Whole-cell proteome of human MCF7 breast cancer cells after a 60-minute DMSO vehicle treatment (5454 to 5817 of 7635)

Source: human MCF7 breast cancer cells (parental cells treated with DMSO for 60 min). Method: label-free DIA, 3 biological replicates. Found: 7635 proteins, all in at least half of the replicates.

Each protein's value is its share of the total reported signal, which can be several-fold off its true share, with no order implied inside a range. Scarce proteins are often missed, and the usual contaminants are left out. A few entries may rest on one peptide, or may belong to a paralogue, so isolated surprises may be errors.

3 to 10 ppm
- ABCA3
- ABCC4
- ABHD5
- ABL2
- ACAD11
- ACP6
- ACSS1
- ACTR8
- ADA
- ADAM17
- ADAT1
- ADCK1
- ADCY9
- ADGRE5
- ADIRF
- AKAP9
- AKR1B10
- ALKBH1
- ALKBH6
- AMD1
- AMIGO2
- ANKRD13A
- ANKRD16
- ANKRD40
- AP5M1
- APAF1
- ARFGEF3
- ARHGAP44
- ARID4B
- ARMCX2
- ARR3
- ATG12
- ATP13A3
- ATP5IF1
- ATP5PF
- ATP8B1
- B3GLCT
- B3GNT2
- BAIAP2L1
- BAZ2A
- BCAP29
- BCKDK
- BCL2L11
- BEND3
- BLOC1S1
- BLOC1S3
- BLOC1S6
- BNIP2
- BRD9
- BRWD1
- CALD1
- CASZ1
- CCDC168
- CCDC50
- CCNA2
- CDC6
- CDK13
- CEP78
- CERS5
- CFAP36
- CHN1
- CHPT1
- CHSY1
- CMTM6
- COA1
- COBL
- COMMD1
- COQ9
- COX17
- CPPED1
- CRADD
- CRIPT
- CSTF2
- CUTC
- CUX1
- CUX2
- CYTH2
- DCDC2
- DFFB
- DGUOK
- DIS3L2
- DLG5
- DLGAP4
- DNAJA4
- DNMT3B
- DOHH
- DPH7
- DPYSL4
- EAPP
- EEIG2
- EIF4E2
- ENOSF1
- ENTPD2
- EPAS1
- EPHA2
- EPHA7
- ERC1
- ERCC1
- ERF
- EYA3
- FAM118B
- FAM177A1
- FAM241B
- FAM98C
- FANCA
- FBXL12
- FBXO28
- FERMT3
- FHIP2B
- FHL1
- FOXRED2
- FRA10AC1
- FRMD8
- FSD1
- FTH1
- FTL
- FYCO1
- G6PC3
- GALNT4
- GDPGP1
- GEN1
- GFRA1
- GGACT
- GK
- GPALPP1
- GSTCD
- H2AC20/H2AC18
- H6PD
- HAUS4
- HCFC2
- HKDC1
- HMG20B
- HMGCR
- HMGN4
- HOMER2
- HRAS
- HSPB6
- ICA1
- IDUA
- IFI30
- IFIT3
- IFT140
- IGFBP2
- IGLL5
- INCENP
- INPP5A
- INPP5F
- INSR
- ISG20
- ITGB5
- KATNA1
- KATNB1
- KBTBD4
- KCNAB2
- KDM4A
- KDM5B
- KIDINS220
- KIF20B
- KIF3B
- KLF16
- KLHDC3
- KMT2A
- KNSTRN
- KRAS
- L3MBTL2
- LAMC1
- LGALSL
- LRRC20
- LUZP1
- LYRM2
- MAP3K4
- MAPKAP1
- MAZ
- MBD1
- MCRIP1
- MCUR1
- MED15
- METTL14
- MGAT4A
- MIA2
- MICALL1
- MINK1
- MIS18A
- MKRN2
- MOB1B
- MPV17L2
- MROH6
- MRTFB
- MT-CO3
- MTG2
- MTHFR
- MTIF3
- MTMR12
- MVP
- MYCBP2
- MYO5A
- NANP
- NAXD
- NDOR1
- NDUFAF5
- NHLRC3
- NOL3
- NOL8
- NR2F6
- NSD1
- NSD2
- NSD3
- NSMCE2
- NUDT18
- NUDT4B
- NUMBL
- NUP58
- OR1P1
- OSBPL5
- P3H3
- P3H4
- PAN2
- PARP2
- PCNX3
- PEA15
- PEX1
- PFKFB3
- PHF10
- PHLDA3
- PIGG
- PIGQ
- PIK3CA
- PKP4
- PLD2
- PLEKHA1
- PLXDC2
- PNPLA8
- POFUT2
- POLB
- POLE2
- POLR3K
- POMT2
- POU2F1
- PPCDC
- PPFIBP1
- PPP1R11
- PPP1R21
- PPP2CB
- PRR12
- PTAR1
- PTPRA
- PYGO2
- PYROXD1
- R3HDM1
- RAB4B
- RABL2A/RABL2B
- RAD54B
- RAPH1
- RBBP8
- RBSN
- RFTN1
- RFWD3
- RFX5
- RGS10
- RHOBTB3
- RIOK3
- RIPK2
- RIPOR1
- RNASEH1
- RNF121
- RNF149
- RNF169
- RNF220
- RNF7
- SBF1
- SCUBE1
- SCYL3
- SECISBP2
- SESN2
- SF3B5
- SFT2D2
- SHQ1
- SLC25A28
- SLC25A44
- SLC26A11
- SLC35A3
- SLC35C2
- SLC9A1
- SLC9A8
- SLCO4C1
- SLMAP
- SMARCA2
- SMARCD1
- SMCR8
- SMYD2
- SMYD4
- SOS1
- SP110
- SPAG5
- SRR
- STBD1
- STK32C
- STK38L
- STXBP4
- SYF2
- SYNGR1
- SYNPO2
- SYT7
- TANGO2
- TAPBPL
- TBC1D7
- TBC1D9
- TCTN3
- TDRD7
- TGFB2
- THAP4
- TMEM102
- TMEM147
- TMEM184C
- TMEM230
- TMEM59
- TMEM63A
- TNFRSF10A
- TNIP1
- TNRC18
- TOM1
- TOM1L2
- TRAF7
- TRAFD1
- TRAPPC8
- TRIM11
- TRIM4
- TRMT12
- TRPT1
- TSC22D2
- TTC39B
- TUT1
- TXNL4B
- TYSND1
- UBAC1
- UBE2D1/UBE2D4
- UBQLN2
- ULK1
- UPRT
- USP43
- UTP23
- VASN
- VEZT
- VMA22
- VPS35L
- VPS37A
- VRK3
- WAC
- WASF1
- WDR20
- WDR76
- YBEY
- YPEL5
- ZCCHC3
- ZCCHC9
- ZER1
- ZFYVE1
- ZFYVE16
- ZMIZ1
- ZNF384
- ZNF444
- ZNF48
- ZNF511
- ZNF581